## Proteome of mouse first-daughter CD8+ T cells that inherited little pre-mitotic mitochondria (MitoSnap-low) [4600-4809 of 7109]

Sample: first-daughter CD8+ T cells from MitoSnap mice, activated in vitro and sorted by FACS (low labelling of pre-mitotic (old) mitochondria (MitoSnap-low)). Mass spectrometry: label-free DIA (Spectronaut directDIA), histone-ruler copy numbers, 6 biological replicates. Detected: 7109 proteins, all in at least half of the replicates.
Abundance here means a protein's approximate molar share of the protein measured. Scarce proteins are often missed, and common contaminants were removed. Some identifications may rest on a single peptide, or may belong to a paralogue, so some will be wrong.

Rank	Symbol	Protein name	Share (ppm)	Detected in
4600	Setd6	N-lysine methyltransferase SETD6	4.1	6/6
4601	Fignl1	Fidgetin-like protein 1	4.1	6/6
4602	Slc35f2	Solute carrier family 35 member F2	4.1	6/6
4603	Pc	Pyruvate carboxylase, mitochondrial	4.1	6/6
4604	Mapkap1	Target of rapamycin complex 2 subunit MAPKAP1	4	6/6
4605	Khdc4	KH homology domain-containing protein 4	4	6/6
4606	Kdsr	3-ketodihydrosphingosine reductase	4	6/6
4607	Acss1	Acetyl-coenzyme A synthetase 2-like, mitochondrial	4	6/6
4608	Nudt19	Acyl-coenzyme A diphosphatase NUDT19	4	6/6
4609	Vps50	Syndetin	4	6/6
4610	Fastkd2	FAST kinase domain-containing protein 2, mitochondrial	4	6/6
4611	Tada1	Transcriptional adapter 1	4	6/6
4612	Med24	Mediator of RNA polymerase II transcription subunit 24	4	6/6
4613	Serpinb1a	Leukocyte elastase inhibitor A	4	5/6
4614	Pramel7	Preferentially expressed antigen in melanoma-like protein 7	4	5/6
4615	Stx16	Syntaxin-16	4	6/6
4616	Shfl	Shiftless antiviral inhibitor of ribosomal frameshifting protein homolog	4	6/6
4617	Cript	Cysteine-rich PDZ-binding protein	4	6/6
4618	Ess2	Splicing factor ESS-2 homolog	4	6/6
4619	Tomm6	Mitochondrial import receptor subunit TOM6 homolog	4	6/6
4620	Med29	Mediator of RNA polymerase II transcription subunit 29	4	6/6
4621	Cul4a	Cullin-4A	4	6/6
4622	Parp10	Protein mono-ADP-ribosyltransferase PARP10	4	6/6
4623	Wdr53	WD repeat-containing protein 53	4	6/6
4624	Lars2	Probable leucine--tRNA ligase, mitochondrial	4	6/6
4625	Antkmt	Adenine nucleotide translocase lysine N-methyltransferase	4	5/6
4626	Ncs1	Neuronal calcium sensor 1	4	6/6
4627	Phf8	Histone lysine demethylase PHF8	4	6/6
4628	Trub1	Pseudouridylate synthase TRUB1	4	6/6
4629	Card11	Caspase recruitment domain-containing protein 11	4	6/6
4630	Rmi2	RecQ-mediated genome instability protein 2	4	5/6
4631	Rhot1	Mitochondrial Rho GTPase 1	4	6/6
4632	Arfgef1	Brefeldin A-inhibited guanine nucleotide-exchange protein 1	4	6/6
4633	Mcfd2	Multiple coagulation factor deficiency protein 2 homolog	4	6/6
4634	Map3k7	Mitogen-activated protein kinase kinase kinase 7	4	6/6
4635	Ldlr	Low-density lipoprotein receptor	4	6/6
4636	Pagr1a	PAXIP1-associated glutamate-rich protein 1A	4	6/6
4637	Sts	Steryl-sulfatase	4	6/6
4638	Taf11	Transcription initiation factor TFIID subunit 11	3.9	6/6
4639	Agap2	Arf-GAP with GTPase, ANK repeat and PH domain-containing protein 2	3.9	6/6
4640	Inip	SOSS complex subunit C	3.9	6/6
4641	Rnf121	E3 ubiquitin ligase Rnf121	3.9	6/6
4642	Rad9a	Cell cycle checkpoint control protein RAD9A	3.9	6/6
4643	Nabp2	SOSS complex subunit B1	3.9	6/6
4644	Smarcal1	SWI/SNF-related matrix-associated actin-dependent regulator of chromatin subfamily A-like protein 1	3.9	6/6
4645	Srgap2	SLIT-ROBO Rho GTPase-activating protein 2	3.9	6/6
4646	Traf6	TNF receptor-associated factor 6	3.9	6/6
4647	Prcp	Lysosomal Pro-X carboxypeptidase	3.9	6/6
4648	Bloc1s3	Biogenesis of lysosome-related organelles complex 1 subunit 3	3.9	6/6
4649	Acadsb	Short/branched chain specific acyl-CoA dehydrogenase, mitochondrial	3.9	6/6
4650	Dlgap4	Disks large-associated protein 4	3.9	6/6
4651	Ldb1	LIM domain-binding protein 1	3.9	6/6
4652	Pi4k2a	Phosphatidylinositol 4-kinase type 2-alpha	3.9	6/6
4653	Rasa3	Ras GTPase-activating protein 3	3.9	6/6
4654	Decr2	Peroxisomal 2,4-dienoyl-CoA reductase [(3E)-enoyl-CoA-producing]	3.9	6/6
4655	Taf8	Transcription initiation factor TFIID subunit 8	3.9	6/6
4656	Slc16a10	Monocarboxylate transporter 10	3.9	6/6
4657	Lef1	Lymphoid enhancer-binding factor 1	3.9	6/6
4658	Itch	E3 ubiquitin-protein ligase Itchy	3.9	6/6
4659	Fah	Fumarylacetoacetase	3.9	6/6
4660	Pcnt	Pericentrin	3.9	6/6
4661	Obi1	ORC ubiquitin ligase 1	3.9	6/6
4662	Alkbh3	Alpha-ketoglutarate-dependent dioxygenase alkB homolog 3	3.9	6/6
4663	Phc3	Polyhomeotic-like protein 3	3.9	6/6
4664	Dgat1	Diacylglycerol O-acyltransferase 1	3.9	6/6
4665	Meak7	MTOR-associated protein MEAK7	3.9	6/6
4666	Rnaseh1	Ribonuclease H1	3.9	6/6
4667	Rnf214	RING finger protein 214	3.9	6/6
4668	Leprotl1	Leptin receptor overlapping transcript-like 1	3.9	6/6
4669	Pank3	Pantothenate kinase 3	3.9	6/6
4670	Slfn9	Schlafen family member 9	3.8	6/6
4671	Tlk1	Serine/threonine-protein kinase tousled-like 1	3.8	6/6
4672	Cyb5r1	NADH-cytochrome b5 reductase 1	3.8	6/6
4673	Cyba	Cytochrome b-245 light chain	3.8	5/6
4674	Flvcr1	Choline/ethanolamine transporter FLVCR1	3.8	6/6
4675	Hltf	Helicase-like transcription factor	3.8	6/6
4676	Scoc	Short coiled-coil protein	3.8	6/6
4677	Polrmt	DNA-directed RNA polymerase, mitochondrial	3.8	6/6
4678	Xrcc4	DNA repair protein XRCC4	3.8	6/6
4679	Lman2l	VIP36-like protein	3.8	6/6
4680	Bmp2k	BMP-2-inducible protein kinase	3.8	6/6
4681	Fam118b	Protein FAM118B	3.8	6/6
4682	Polr3b	DNA-directed RNA polymerase III subunit RPC2	3.8	6/6
4683	Ppip5k2	Inositol hexakisphosphate and diphosphoinositol-pentakisphosphate kinase 2	3.8	6/6
4684	Armcx2	Armadillo repeat-containing X-linked protein 2	3.8	4/6
4685	Anxa1	Annexin A1	3.8	6/6
4686	Vcpkmt	Protein N-lysine methyltransferase METTL21D	3.8	6/6
4687	Mplkip	M-phase-specific PLK1-interacting protein	3.8	6/6
4688	Cacul1	CDK2-associated and cullin domain-containing protein 1	3.8	6/6
4689	Fiz1	Flt3-interacting zinc finger protein 1	3.8	6/6
4690	Terf1	Telomeric repeat-binding factor 1	3.8	6/6
4691	Bpnt2	Golgi-resident adenosine 3',5'-bisphosphate 3'-phosphatase	3.8	6/6
4692	Macrod1	ADP-ribose glycohydrolase MACROD1	3.8	6/6
4693	Arrdc1	Arrestin domain-containing protein 1	3.8	6/6
4694	Polr2m	DNA-directed RNA polymerase II subunit GRINL1A	3.8	6/6
4695	Nr2c2	Nuclear receptor subfamily 2 group C member 2	3.8	6/6
4696	Pus3	tRNA pseudouridine(38/39) synthase	3.8	6/6
4697	Pxk	PX domain-containing protein kinase-like protein	3.8	6/6
4698	Ube4a	Ubiquitin conjugation factor E4 A	3.8	6/6
4699	Dalrd3	DALR anticodon-binding domain-containing protein 3	3.8	6/6
4700	Thap12	52 kDa repressor of the inhibitor of the protein kinase	3.8	6/6
4701	Ccdc42	Coiled-coil domain-containing protein 42	3.7	6/6
4702	Ccdc69	Coiled-coil domain-containing protein 69	3.7	6/6
4703	Nemp1	Nuclear envelope integral membrane protein 1	3.7	6/6
4704	Myo5a	Unconventional myosin-Va	3.7	6/6
4705	Ccnl1	Cyclin-L1	3.7	6/6
4706	Bora	Protein aurora borealis	3.7	5/6
4707	Nmrk1	Nicotinamide riboside kinase 1	3.7	5/6
4708	Arhgap27	Rho GTPase-activating protein 27	3.7	6/6
4709	Gnaq	Guanine nucleotide-binding protein G(q) subunit alpha	3.7	6/6
4710	Kif21b	Kinesin-like protein KIF21B	3.7	6/6
4711	Ubiad1	UbiA prenyltransferase domain-containing protein 1	3.7	6/6
4712	Relb	Transcription factor RelB	3.7	6/6
4713	Pgpep1	Pyroglutamyl-peptidase 1	3.7	6/6
4714	Ate1	Arginyl-tRNA--protein transferase 1	3.7	6/6
4715	Aga	N(4)-(beta-N-acetylglucosaminyl)-L-asparaginase	3.7	6/6
4716	Taf5l	TAF5-like RNA polymerase II p300/CBP-associated factor-associated factor 65 kDa subunit 5L	3.7	6/6
4717	Card19	Caspase recruitment domain-containing protein 19	3.7	6/6
4718	Pttg1	Securin	3.7	6/6
4719	Retreg3	Reticulophagy regulator 3	3.7	6/6
4720	Uqcc1	Ubiquinol-cytochrome c reductase complex assembly factor 1	3.7	6/6
4721	Slain2	SLAIN motif-containing protein 2	3.7	6/6
4722	Gramd1b	Protein Aster-B	3.7	6/6
4723	Slc2a6	Solute carrier family 2, facilitated glucose transporter member 6	3.7	6/6
4724	Tex264	Testis-expressed protein 264 homolog	3.7	6/6
4725	Exoc6	Exocyst complex component 6	3.7	6/6
4726	Znf428	Zinc finger protein 428	3.6	6/6
4727	Spg7	Mitochondrial inner membrane m-AAA protease component paraplegin	3.6	6/6
4728	Cdk13	Cyclin-dependent kinase 13	3.6	6/6
4729	Akap1	A-kinase anchor protein 1, mitochondrial	3.6	6/6
4730	Xaf1	XIAP-associated factor 1	3.6	6/6
4731	Xxylt1	Xyloside xylosyltransferase 1	3.6	6/6
4732	Arap1	Arf-GAP with Rho-GAP domain, ANK repeat and PH domain-containing protein 1	3.6	6/6
4733	Agpat1	1-acyl-sn-glycerol-3-phosphate acyltransferase alpha	3.6	6/6
4734	Hdac8	Histone deacetylase 8	3.6	6/6
4735	H2-Q8	H-2 class I histocompatibility antigen, Q8 alpha chain	3.6	6/6
4736	Slc25a24	Mitochondrial adenyl nucleotide antiporter SLC25A24	3.6	5/6
4737	Sp2	Transcription factor Sp2	3.6	6/6
4738	Znf346	Zinc finger protein 346	3.6	6/6
4739	L2hgdh	L-2-hydroxyglutarate dehydrogenase, mitochondrial	3.6	6/6
4740	Lta	Lymphotoxin-alpha	3.6	5/6
4741	Tnfaip3	Tumor necrosis factor alpha-induced protein 3	3.6	6/6
4742	Mcm10	Protein MCM10 homolog	3.6	6/6
4743	Carmil1	F-actin-uncapping protein LRRC16A	3.6	6/6
4744	Ugcg	Ceramide glucosyltransferase	3.6	5/6
4745	Mau2	MAU2 chromatid cohesion factor homolog	3.6	6/6
4746	Pex5	Peroxisomal targeting signal 1 receptor	3.6	6/6
4747	Fn3krp	Ketosamine-3-kinase	3.6	6/6
4748	Tmem259	Membralin	3.6	6/6
4749	Elmo2	Engulfment and cell motility protein 2	3.6	6/6
4750	Fam76a	Protein FAM76A	3.6	6/6
4751	Gpatch11	G patch domain-containing protein 11	3.6	6/6
4752	Ppef2	Serine/threonine-protein phosphatase with EF-hands 2	3.6	6/6
4753	Rras	Ras-related protein R-Ras	3.6	6/6
4754	Wdr59	GATOR2 complex protein WDR59	3.6	6/6
4755	Cep170	Centrosomal protein of 170 kDa	3.6	6/6
4756	Fastkd5	FAST kinase domain-containing protein 5, mitochondrial	3.6	6/6
4757	Med23	Mediator of RNA polymerase II transcription subunit 23	3.6	6/6
4758	Upp1	Uridine phosphorylase 1	3.6	5/6
4759	Mea1	Male-enhanced antigen 1	3.6	5/6
4760	Chd8	Chromodomain-helicase-DNA-binding protein 8	3.6	6/6
4761	Gfi1	Zinc finger protein Gfi-1	3.6	6/6
4762	Gtf3c2	General transcription factor 3C polypeptide 2	3.6	6/6
4763	Pls3	Plastin-3	3.6	6/6
4764	Trappc12	Trafficking protein particle complex subunit 12	3.6	6/6
4765	Ergic2	Endoplasmic reticulum-Golgi intermediate compartment protein 2	3.5	6/6
4766	Dpy19l1	Protein C-mannosyl-transferase DPY19L1	3.5	6/6
4767	Derpc	Decreased expression in renal and prostate cancer protein	3.5	6/6
4768	Hemk1	MTRF1L release factor glutamine methyltransferase	3.5	6/6
4769	Eogt	EGF domain-specific O-linked N-acetylglucosamine transferase	3.5	6/6
4770	Myh10	Myosin-10	3.5	6/6
4771	Kdm2b	Lysine-specific demethylase 2B	3.5	6/6
4772	Hs1bp3	HCLS1-binding protein 3	3.5	6/6
4773	Ogfod3	2-oxoglutarate and iron-dependent oxygenase domain-containing protein 3	3.5	6/6
4774	Akna	Microtubule organization protein AKNA	3.5	6/6
4775	Nccrp1	F-box only protein 50	3.5	6/6
4776	Mrm3	rRNA methyltransferase 3, mitochondrial	3.5	6/6
4777	Opa3	Optic atrophy 3 protein homolog	3.5	6/6
4778	Taf2	Transcription initiation factor TFIID subunit 2	3.5	6/6
4779	Mycbp2	E3 ubiquitin-protein ligase MYCBP2	3.5	6/6
4780	Bloc1s4	Biogenesis of lysosome-related organelles complex 1 subunit 4	3.5	6/6
4781	Zc3h12d	Probable ribonuclease ZC3H12D	3.5	6/6
4782	Lad1	Ladinin-1	3.5	6/6
4783	Bmi1	Polycomb complex protein BMI-1	3.5	6/6
4784	Ipcef1	Interactor protein for cytohesin exchange factors 1	3.5	6/6
4785	Stam	Signal transducing adapter molecule 1	3.5	6/6
4786	Kctd10	BTB/POZ domain-containing adapter for CUL3-mediated RhoA degradation protein 3	3.5	6/6
4787	Soat1	Sterol O-acyltransferase 1	3.5	6/6
4788	Pglyrp2	N-acetylmuramoyl-L-alanine amidase	3.5	6/6
4789	Kif27	Kinesin-like protein KIF27	3.5	6/6
4790	Pi4kb	Phosphatidylinositol 4-kinase beta	3.5	6/6
4791	Hrob	Homologous recombination OB-fold protein	3.5	6/6
4792	Flnc	Filamin-C	3.5	6/6
4793	Txnip	Thioredoxin-interacting protein	3.5	6/6
4794	Ckap2	Cytoskeleton-associated protein 2	3.5	6/6
4795	Arl2bp	ADP-ribosylation factor-like protein 2-binding protein	3.5	6/6
4796	Amacr	Alpha-methylacyl-CoA racemase	3.5	6/6
4797	Adprm	Manganese-dependent ADP-ribose/CDP-alcohol diphosphatase	3.5	6/6
4798	Med11	Mediator of RNA polymerase II transcription subunit 11	3.5	6/6
4799	Acss2	Acetyl-coenzyme A synthetase, cytoplasmic	3.4	6/6
4800	Slc25a32	Solute carrier family 25 member 32	3.4	6/6
4801	Sphk2	Sphingosine kinase 2	3.4	6/6
4802	Hspa13	Heat shock 70 kDa protein 13	3.4	6/6
4803	Rpain	RPA-interacting protein	3.4	6/6
4804	Usp38	Ubiquitin carboxyl-terminal hydrolase 38	3.4	6/6
4805	Ccdc117	Coiled-coil domain-containing protein 117	3.4	6/6
4806	Rtn4ip1	NAD(P)H oxidoreductase RTN4IP1, mitochondrial	3.4	6/6
4807	Synj1	Synaptojanin-1	3.4	6/6
4808	Oxsm	3-oxoacyl-[acyl-carrier-protein] synthase, mitochondrial	3.4	6/6
4809	Rasgrp2	RAS guanyl-releasing protein 2	3.4	6/6